ZMO0164 (Cell division and transport-associated protein TolA), Zymomonas mobilis

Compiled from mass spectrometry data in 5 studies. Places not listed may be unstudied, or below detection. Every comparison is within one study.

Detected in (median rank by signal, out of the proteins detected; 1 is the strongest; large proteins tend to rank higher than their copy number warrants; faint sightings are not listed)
• cultured cells; no. 830 of 1500 (5 studies, 750 to 870)

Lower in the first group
• 50% hydrolysate vs minimal medium, in Zymomonas mobilis ZM4 cultures grown anaerobically: 2.1x (n=3)
• 100% hydrolysate vs minimal medium, in Zymomonas mobilis ZM4 cultures grown anaerobically: 3.1x (n=3)